Title: Proteins co-purifying with a linker-swapped TML-GFP fusion from Arabidopsis thaliana seedlings, compared with wild-type Col-0

TML is a subunit of the octameric TPLATE complex, which initiates clathrin-mediated endocytosis in plants. In this construct, TML's own linker region was replaced by the linker of the AP-2 μ subunit and fused to GFP. The construct tests how linker flexibility affects the complex. Anti-GFP pull-downs from seedlings expressing it were compared with pull-downs from untransformed Col-0 seedlings.

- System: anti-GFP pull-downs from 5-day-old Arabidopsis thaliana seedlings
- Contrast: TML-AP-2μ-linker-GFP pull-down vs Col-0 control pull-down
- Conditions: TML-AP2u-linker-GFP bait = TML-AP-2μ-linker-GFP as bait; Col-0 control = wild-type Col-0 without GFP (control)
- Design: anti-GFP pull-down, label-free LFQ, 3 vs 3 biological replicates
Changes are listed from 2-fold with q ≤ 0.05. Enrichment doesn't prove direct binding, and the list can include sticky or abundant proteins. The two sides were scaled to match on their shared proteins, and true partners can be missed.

Of 856 proteins compared, 92 were enriched.

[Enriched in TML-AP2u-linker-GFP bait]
symbol	accession	name	factor
AT1G21630	AT1G21630	Calcium-binding EF hand family protein	11000x
AT1G07990	AT1G07990	SIT4 phosphatase-associated family protein	1100x
At1g20760	AT1G20760	Calcium-binding EF hand family protein	1000x
AT3G50590.2	AT3G50590.2	Transducin/WD40 repeat-like superfamily protein	650x
TPLATE	F4J8D3	Protein TPLATE	180x
At5g24710	AT5G24710	Uncharacterized protein At5g24710	140x
At2g25430	Q8LF20	Putative clathrin assembly protein At2g25430	90x
AT2G07360	AT2G07360	SH3 domain-containing protein	56x
CHC1	Q0WNJ6	Clathrin heavy chain 1	40x
CHC2	Q0WLB5	Clathrin heavy chain 2	32x
At5g49400	AT5G49400	zinc knuckle (CCHC-type) family protein	32x
DRP1E	Q9FNX5	Phragmoplastin DRP1E	30x
CLC2	O04209	Clathrin light chain 2	12x
AT1G65280	AT1G65280	DNAJ heat shock N-terminal domain-containing protein	12x
At4g32285	Q8S9J8	Probable clathrin assembly protein At4g32285	12x
CYP95	Q8RWY7	Peptidyl-prolyl cis-trans isomerase CYP95	10x
RPN6	Q9LP45	26S proteasome non-ATPase regulatory subunit 11 homolog	9.7x
CXIP4	Q84Y18	CAX-interacting protein 4	9.1x
KAB1	O23016	Probable voltage-gated potassium channel subunit beta	9x
SH3P2	Q8VWF1	SH3 domain-containing protein 2	8.8x
DRP1C	Q8LF21	Phragmoplastin DRP1C	7.4x
AT4G02720.1	AT4G02720.1		5.8x
AP2M	O23140	AP-2 complex subunit mu	5.7x
rpl22	P56795	Large ribosomal subunit protein uL22c	5.1x
RPS16C/RPS16B	Q42340	Small ribosomal subunit protein uS9x	5x
UBP13	Q84WU2	Ubiquitin C-terminal hydrolase 13	5x
DRP2B	Q9LQ55	Dynamin-2B	4.7x
At2g20760	Q9SKU1	Clathrin light chain 1	4.7x
DRP1A	P42697	Phragmoplastin DRP1A	4.6x
TGH	Q8GXN9	G patch domain-containing protein TGH	4.5x
LTA2	Q9SQI8	Dihydrolipoyllysine-residue acetyltransferase component 4 of pyruvate dehydrogenase complex, chloroplastic	4.4x
rps11	P56802	Small ribosomal subunit protein uS11c	4.3x
BIG	Q9SRU2	Auxin transport protein BIG	4.2x
rps14	P56804	Small ribosomal subunit protein uS14c	4.1x
CYP63	Q9LY75	Peptidyl-prolyl cis-trans isomerase CYP63	3.9x
rps4	P56799	Small ribosomal subunit protein uS4c	3.9x
RH35/RH43	Q9LU46	DEAD-box ATP-dependent RNA helicase 35	3.7x
DRP2A	Q9SE83	Dynamin-2A	3.7x
At5g64730	AT5G64730	Transducin/WD40 repeat-like superfamily protein	3.7x
XI-K	F4K5J1	Myosin-17	3.6x
UBA1A	Q9SHZ6	UBP1-associated proteins 1A	3.4x
CHR11/CHR17	Q8RWY3	ISWI chromatin-remodeling complex ATPase CHR11	3.3x
At1g80030	AT1G80030	AT1G80030 protein	3.3x
HSP70-3	O65719	Heat shock 70 kDa protein 3	3.3x
RPL24A	Q42347	Large ribosomal subunit protein eL24z	3.2x
AP17	Q84WL9	AP-2 complex subunit sigma	3.1x
BETAB-AD	Q9SUS3	Beta-adaptin-like protein B	3.1x
rpl16	P56793	Large ribosomal subunit protein uL16c	3.1x
At1g02150	Q8LPS6	Pentatricopeptide repeat-containing protein At1g02150	3x
At1g80270	Q9C977	Pentatricopeptide repeat-containing protein At1g80270, mitochondrial	3x
RPT2A/RPT2B	Q9SZD4	26S proteasome regulatory subunit 4 homolog A	2.9x
At2g21390	Q9SJT9	Coatomer subunit alpha-2	2.8x
HSP70-1	P22953	Heat shock 70 kDa protein 1	2.8x
CCT7	Q9SF16	T-complex protein 1 subunit eta	2.8x
At4g19190	Q8VZ67	Uncharacterized zinc finger CCHC domain-containing protein At4g19190	2.8x
SEC3A/SEC3B	Q9SX85	Exocyst complex component SEC3A	2.7x
GTE4	Q9LNC4	Transcription factor GTE4	2.7x
IQD31	Q8L4D8	Protein IQ-DOMAIN 31	2.7x
RPS14A	Q9SIH0	Small ribosomal subunit protein uS11z	2.6x
SCI1	Q8GWY0	Style cell-cycle inhibitor 1	2.6x
RPT6A/RPT6B	Q9C5U3	26S proteasome regulatory subunit 8 homolog A	2.6x
rpl2-A	P56791	Large ribosomal subunit protein uL2cz/uL2cy	2.6x
ATJ2	P42825	Chaperone protein dnaJ 2	2.5x
ARP1	P17094	Large ribosomal subunit protein uL3z	2.5x
RPS4B/RPS4A/RPS4D	P49204	Small ribosomal subunit protein eS4y	2.5x
RPL23A	P49690	Large ribosomal subunit protein uL14x/uL14z/uL14y	2.5x
At5g47190	Q8RXX5	Large ribosomal subunit protein bL19cy	2.5x
BETAC-AD	O81742	Beta-adaptin-like protein C	2.4x
RPS2C	P49688	Small ribosomal subunit protein uS5x	2.4x
At5g46580	Q9LS25	Pentatricopeptide repeat-containing protein At5g46580, chloroplastic	2.4x
rps8	P56801	Small ribosomal subunit protein uS8c	2.4x
RPS6B	P51430	Small ribosomal subunit protein eS6y	2.3x
AT2G44210	AT2G44210	carboxyl-terminal peptidase (DUF239)	2.3x
P67	Q8GWE0	Pentatricopeptide repeat-containing protein At4g16390, chloroplastic	2.3x
REC1	F4HS99	Protein REDUCED CHLOROPLAST COVERAGE 1	2.2x
At4g10320	F4JLM5	Isoleucine--tRNA ligase, cytoplasmic	2.2x
RPL32A	P49211	Large ribosomal subunit protein eL32z	2.2x
RPL19A	Q9SRX2	Large ribosomal subunit protein eL19x	2.2x
rps2	P56797	Small ribosomal subunit protein uS2c	2.2x
rps7-A	P61841	Small ribosomal subunit protein uS7cz/uS7cy	2.2x
ABCF3	Q8H0V6	ABC transporter F family member 3	2.1x
At5g53800	AT5G53800	nucleic acid-binding protein	2.1x
ILA	F4I893	Protein ILITYHIA	2.1x
CIPK26	Q84VQ3	CBL-interacting serine/threonine-protein kinase 26	2x

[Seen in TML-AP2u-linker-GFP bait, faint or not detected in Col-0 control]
gene or accession	accession	name	replicates detected
ALPHAC-AD	Q8LPK4	AP-2 complex subunit alpha-2	3/3
AT2G01710.1	AT2G01710.1	Chaperone DnaJ-domain superfamily protein	3/3
VHA-D	Q9XGM1	V-type proton ATPase subunit D	3/3
FYPP3	Q9LHE7	Phytochrome-associated serine/threonine-protein phosphatase 3	3/3
RPS15AD	Q9LX88	Small ribosomal subunit protein uS8x	3/3
At3g15590	Q9LRP6	Pentatricopeptide repeat-containing protein At3g15590, mitochondrial	3/3
RPS25B	Q9SIK2	Small ribosomal subunit protein eS25y	3/3
CCT6A	Q9M888	T-complex protein 1 subunit zeta 1	3/3

TPLATE complex subunits remain among the most enriched proteins, including TPLATE, a WD40 protein, the SH3 domain protein and both EF-hand proteins. Clathrin chains, dynamin-related proteins and AP-2 subunits also appear. Several proteins without an obvious endocytic role are also strongly enriched, including a SIT4 phosphatase-associated protein, a DNAJ protein and a zinc knuckle protein, and these may be nonspecific binders.